LPS stimulation for 24 hours in mouse bone marrow-derived macrophages (1 to 225 of 451)

Macrophages were derived from C57BL/6J mouse bone marrow with M-CSF and exposed to 10 ng/ml lipopolysaccharide (LPS) for 24 hours, then compared with untreated cells. LPS signals through TLR4 to drive inflammatory genes, and it also triggers interferon-β release that induces antiviral interferon-stimulated genes in an autocrine loop.

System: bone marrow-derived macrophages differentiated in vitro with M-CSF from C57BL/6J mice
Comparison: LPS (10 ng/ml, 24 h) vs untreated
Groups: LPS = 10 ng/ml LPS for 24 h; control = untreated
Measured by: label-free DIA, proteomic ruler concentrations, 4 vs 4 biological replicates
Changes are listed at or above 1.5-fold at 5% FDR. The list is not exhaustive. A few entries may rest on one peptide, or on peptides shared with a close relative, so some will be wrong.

Of 6213 proteins compared, 321 were higher and 130 lower in “LPS” than in “control”.

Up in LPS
Saa3 [P04918]	100×, 4/4 agree
Ccl5 [P30882]	99×, 4/4 agree
Ptges [Q9JM51]	59×, 4/4 agree
Rsad2 [Q8CBB9]	39×, 4/4 agree
Cd69 [P37217]	39×, 4/4 agree
Klra2 [Q9D3R1]	38×, 4/4 agree
Ifi44 [Q8BV66]	31×, 4/4 agree
Acod1 [A0A0R4J027]	23×, 4/4 agree
Gbp5 [Q8CFB4]	20×, 4/4 agree
Upp1 [P52624]	15×, 4/4 agree
Il4r [P16382]	14×, 4/4 agree
Gch1 [Q05915]	14×, 4/4 agree
Cxcl10 [P17515]	13×, 4/4 agree
Nos2 [P29477]	13×, 4/4 agree
H2-Q7 [P14429]	13×, 4/4 agree
Ms4a4c [Q9D3F6]	13×, 4/4 agree
Mmp14 [P53690]	13×, 4/4 agree
Phf11a [Q8BVM9]	11×, 4/4 agree
Herc6 [F2Z461]	9.2×, 4/4 agree
Ms4a6c [Q99N08]	8.9×, 4/4 agree
Cd274 [Q9EP73]	8.8×, 4/4 agree
Phf11b [B4XVQ1]	8.7×, 4/4 agree
Clec4e [Q9R0Q8]	8.6×, 4/4 agree
Nlrc5 [C3VPR6]	8.2×, 4/4 agree
Isg20 [Q9JL16]	8.2×, 4/4 agree
Il1rn [Q3TBV5]	8.2×, 4/4 agree
Iigp1 [Q9QZ85]	8×, 4/4 agree
Fcgr2b [A0A0B4J1G1]	8×, 4/4 agree
Nmes1 [Q810Q5]	7.6×, 4/4 agree
Cd40 [P27512]	7.5×, 4/4 agree
Tgtp2/Tgtp1 [Q3T9E4]	7.5×, 4/4 agree
Bst2 [Q8R2Q8]	7×, 4/4 agree
Oasl1 [Q8VI94]	6.6×, 4/4 agree
Traf1 [P39428]	6.6×, 4/4 agree
Ifit1bl1 [E9PXF7]	6.5×, 4/4 agree
Il18bp [Q9Z0M9]	6.3×, 4/4 agree
Gm4951 [Q3UED7]	6.2×, 4/4 agree
H2-Q4 [Q8HWB2]	5.9×, 4/4 agree
Slfn8 [B1ARD8]	5.6×, 4/4 agree
Ptgs2 [Q05769]	5.6×, 4/4 agree
Plaat3 [Q8R3U1]	5.5×, 4/4 agree
Ms4a6d [Q99N07]	5.2×, 4/4 agree
Ms4a4a [A0A087WRT7]	5.2×, 4/4 agree
Ms4a6b [Q99N09]	5.1×, 4/4 agree
Slfn1 [Q9Z0I7]	5×, 4/4 agree
Cmpk2 [Q3U5Q7]	4.9×, 4/4 agree
Gpr84 [Q8CIM5]	4.9×, 4/4 agree
Gbp3 [Q61107]	4.8×, 4/4 agree
Cd38 [P56528]	4.4×, 4/4 agree
Epsti1 [Q8VDI1]	4.4×, 4/4 agree
Usp35 [M0QWN7]	4.4×, 4/4 agree
Ass1 [P16460]	4.3×, 4/4 agree
Usp18 [Q9WTV6]	4.2×, 4/4 agree
Fcgr4 [A0A0B4J1G0]	4.2×, 4/4 agree
H2-T24 [F8VQG4]	4.2×, 4/4 agree
Samsn1 [P57725]	4.2×, 4/4 agree
Rgl1 [Q60695]	4.2×, 4/4 agree
Casp4 [P70343]	4.2×, 4/4 agree
Marcksl1 [P28667]	4.1×, 4/4 agree
Q8WUR0 Protein C19orf12 homolog	4.1×, 4/4 agree
Il2rg [P34902]	4×, 4/4 agree
Arhgef9 [A0A0G2JE35]	4×, 4/4 agree
Cp [G3X8Q5]	4×, 4/4 agree
Irgm2 [A0A140LIF8]	4×, 4/4 agree
Tent5a [D3Z5S8]	4×, 4/4 agree
Ifit3b [E9PV48]	3.9×, 4/4 agree
Gbp7 [Q91Z40]	3.9×, 4/4 agree
Acsl1 [P41216]	3.8×, 4/4 agree
Ifit1 [Q64282]	3.7×, 4/4 agree
Ifit3 [Q64345]	3.6×, 4/4 agree
Gbp6 [A0A0G2JDV3]	3.6×, 4/4 agree
Icoslg [Q9JHJ8]	3.6×, 4/4 agree
Ifit2 [Q6GTM0]	3.6×, 4/4 agree
Ifi47 [Q61635]	3.5×, 4/4 agree
Isg15 [Q64339]	3.5×, 4/4 agree
Rnf149 [Q3U2C5]	3.5×, 4/4 agree
Trim30a [P15533]	3.5×, 4/4 agree
Trafd1 [Q3UDK1]	3.4×, 4/4 agree
Ube2l6 [Q9QZU9]	3.4×, 4/4 agree
Dck [P43346]	3.4×, 4/4 agree
Zup1 [Q3T9Z9]	3.3×, 4/4 agree
Phf11 [A6H5X4]	3.3×, 4/4 agree
Slc28a2 [O88627]	3.2×, 4/4 agree
Usp33 [Q8R5K2]	3.2×, 4/4 agree
Ly6e [Q64253]	3.2×, 4/4 agree
Sh2b2 [Q9JID9]	3.1×, 4/4 agree
Slamf7 [Q8BHK6]	3.1×, 4/4 agree
Xaf1 [Q5NBU8]	3.1×, 4/4 agree
Znf800 [Q0VEE6]	3.1×, 4/4 agree
Slc15a3 [Q8BPX9]	3×, 4/4 agree
Malt1 [Q2TBA3]	3×, 4/4 agree
Icam1 [P13597]	3×, 4/4 agree
Itgal [P24063]	2.9×, 4/4 agree
Lcp2 [Q60787]	2.9×, 4/4 agree
Oasl2 [Q9Z2F2]	2.9×, 4/4 agree
Igtp [Q9DCE9]	2.9×, 4/4 agree
Gbp2 [Q9Z0E6]	2.9×, 4/4 agree
Sod2 [P09671]	2.9×, 4/4 agree
Jak2 [Q62120]	2.9×, 4/4 agree
Daxx [Q3UKR0]	2.8×, 4/4 agree
Ifitm2 [Q99J93]	2.8×, 4/4 agree
Il18 [P70380]	2.8×, 4/4 agree
Slfn5 [Q8CBA2]	2.8×, 4/4 agree
Ifrd1 [P19182]	2.8×, 4/4 agree
Sdhaf2 [Q8C6I2]	2.8×, 4/4 agree
B2m [P01887]	2.8×, 4/4 agree
Sp140 [Q6NSQ5]	2.8×, 4/4 agree
Orai2 [Q8BH10]	2.8×, 4/4 agree
Pex16 [Q91XC9]	2.7×, 4/4 agree
Zbp1 [A2APF7]	2.7×, 4/4 agree
Notch1 [Q01705]	2.7×, 4/4 agree
Ifih1 [Q8R5F7]	2.7×, 4/4 agree
Trim30d [E9PWL0]	2.7×, 4/4 agree

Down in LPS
Ccnd1 [P25322]	65×, 2/2 agree
Angptl1/Angptl2 [Q640P2]	12×, 2/2 agree
Pdcd4 [Q61823]	6.9×, 4/4 agree
Top2a [Q01320]	6×, 4/4 agree
Cd5l [Q9QWK4]	5.8×, 4/4 agree
Cebpa [P53566]	5.3×, 4/4 agree
Lpl [P11152]	5×, 4/4 agree
Mmp12 [P34960]	4.3×, 4/4 agree
Trem2 [Q99NH8]	4×, 4/4 agree
Cadm1 [Q8R5M8]	3.8×, 4/4 agree
Nrp1 [P97333]	3.8×, 4/4 agree
Igf1 [E9PU89]	3.8×, 4/4 agree
Lipa [Q9Z0M5]	3.7×, 4/4 agree
Clec7a [Q6QLQ4]	3.4×, 4/4 agree
Pdgfb [P31240]	3.3×, 4/4 agree
Cd36 [Q08857]	3.2×, 4/4 agree
Rilpl1 [Q9JJC6]	3.2×, 4/4 agree
Mfge8 [P21956]	3.1×, 4/4 agree
Cd9 [P40240]	3.1×, 4/4 agree
Cd93 [O89103]	3×, 4/4 agree
Trappc13 [Q3TIR1]	3×, 4/4 agree
Dhrs3 [O88876]	3×, 4/4 agree
Apbb2 [Q9DBR4]	2.9×, 4/4 agree
Plin2 [P43883]	2.7×, 4/4 agree
Mef2a [Q60929]	2.7×, 4/4 agree
Tnfsf13 [Q9D777]	2.7×, 4/4 agree
Zfand2a [Q9JII7]	2.5×, 4/4 agree
Ccl6 [P27784]	2.4×, 4/4 agree
Slc1a5 [Q9ESU7]	2.4×, 4/4 agree
Man2a2 [Q8BRK9]	2.4×, 4/4 agree
Itgb5 [O70309]	2.4×, 4/4 agree
Slc39a10 [Q6P5F6]	2.3×, 4/4 agree
Itgav [P43406]	2.3×, 4/4 agree
C5ar1 [P30993]	2.3×, 4/4 agree
Plxdc1 [Q91ZV7]	2.3×, 4/4 agree
Col18a1 [P39061]	2.3×, 4/4 agree
Kiaa0513 [Q8R0A7]	2.2×, 4/4 agree
Cat [P24270]	2.2×, 4/4 agree
Xpr1 [Q9Z0U0]	2.1×, 4/4 agree
Antxr2 [Q6DFX2]	2.1×, 4/4 agree
Col6a1 [Q04857]	2.1×, 4/4 agree
Tfrc [Q62351]	2.1×, 4/4 agree
Atad2 [Q8CDM1]	2.1×, 4/4 agree
Itga6 [Q61739]	2.1×, 4/4 agree
Lrp1 [Q91ZX7]	2.1×, 4/4 agree
Cdk4 [P30285]	2×, 4/4 agree
Rdh10 [Q8VCH7]	2×, 4/4 agree
Pld3 [O35405]	2×, 4/4 agree
Deptor [Q570Y9]	2×, 4/4 agree
Zfp184 [Q7TSH9]	2×, 4/4 agree
Psap [E9PZ00]	2×, 4/4 agree
Creg1 [O88668]	2×, 4/4 agree
Cd63 [P41731]	1.9×, 4/4 agree
Prg4 [Q9JM99]	1.9×, 4/4 agree
Pla2g15 [Q8VEB4]	1.9×, 4/4 agree
Fv4 [P10404]	1.9×, 4/4 agree
Apoe [P08226]	1.9×, 4/4 agree
Znf24 [Q91VN1]	1.9×, 4/4 agree
Mtss1 [Q8R1S4]	1.9×, 4/4 agree
Stab1 [G3X973]	1.8×, 4/4 agree
Ctsl [P06797]	1.8×, 4/4 agree
Abhd4 [Q8VD66]	1.8×, 4/4 agree
Qsox1 [Q8BND5]	1.8×, 4/4 agree
Pald1 [P70261]	1.8×, 4/4 agree
Fbxl8 [Q8CIG9]	1.8×, 4/4 agree
Cd300a [Q6SJQ0]	1.8×, 4/4 agree
Tgoln1 [Q62313]	1.8×, 4/4 agree
Slc43a2 [Q8CGA3]	1.8×, 4/4 agree
Dnase1l1 [Q9D7J6]	1.8×, 4/4 agree
Man1c1 [Q6NXK9]	1.8×, 4/4 agree
Riox1 [Q9JJF3]	1.8×, 4/4 agree
Igf2r [Q07113]	1.8×, 4/4 agree
Fads1 [Q920L1]	1.7×, 4/4 agree
Cd300lb [Q3U497]	1.7×, 3/3 agree
Ifi207 [D3Z2E7]	1.7×, 4/4 agree
Atrn [Q9WU60]	1.7×, 4/4 agree
Plekhm1 [Q7TSI1]	1.7×, 4/4 agree
Man2b1 [O09159]	1.7×, 4/4 agree
Adam15 [O88839]	1.7×, 4/4 agree
Adam10 [O35598]	1.7×, 4/4 agree
Tmbim1 [Q8BJZ3]	1.7×, 4/4 agree
Hfe [P70387]	1.7×, 4/4 agree
Aph1c [Q9DCZ9]	1.7×, 4/4 agree
Ldlrap1 [Q8C142]	1.7×, 4/4 agree
Cd68 [P31996]	1.7×, 4/4 agree
Cdk18 [Q04899]	1.7×, 4/4 agree
Mblac2 [Q8BL86]	1.7×, 4/4 agree
Serinc1 [Q9QZI8]	1.7×, 4/4 agree
Dph1 [Q5NCQ5]	1.7×, 4/4 agree
2310022A10Rik [A0A087WRI8]	1.7×, 4/4 agree
Dnase2 [P56542]	1.7×, 4/4 agree
Rnf13 [O54965]	1.6×, 4/4 agree
Fam234a [Q8C0Z1]	1.6×, 4/4 agree
Pttg1ip [Q8R143]	1.6×, 4/4 agree
Ctbs [Q8R242]	1.6×, 4/4 agree
Glul [P15105]	1.6×, 4/4 agree
Kpna2 [P52293]	1.6×, 4/4 agree
Prg3 [Q9JL95]	1.6×, 4/4 agree
Gna12 [P27600]	1.6×, 4/4 agree
Rnf128 [Q9D304]	1.6×, 4/4 agree
N4bp2l1 [Q3V2Q8]	1.6×, 4/4 agree
Flot2 [Q60634]	1.6×, 4/4 agree
Ly96 [Q9JHF9]	1.6×, 4/4 agree
Cd200r1 [Q9ES57]	1.6×, 4/4 agree
Glb1 [P23780]	1.6×, 4/4 agree
Arsb [P50429]	1.6×, 4/4 agree
Hexb [P20060]	1.6×, 4/4 agree
Prg2 [Q61878]	1.6×, 4/4 agree
Ctsd [P18242]	1.6×, 4/4 agree
Elp2 [Q91WG4]	1.6×, 4/4 agree
Wwp1 [Q8BZZ3]	1.6×, 4/4 agree
Ociad2 [Q9D8W7]	1.6×, 4/4 agree

The increases combine inflammatory effectors (inducible nitric oxide synthase, cis-aconitate decarboxylase, CCL5, CXCL10, prostaglandin E synthase) with interferon-stimulated proteins such as RSAD2, IFI44, ISG20 and HERC6. The decreases include cyclin D1 and topoisomerase 2-alpha, consistent with a stop to M-CSF-driven proliferation. Lipid-handling and homeostatic macrophage proteins such as lipoprotein lipase, CD36, TREM2, CD5L and apolipoprotein E also fall.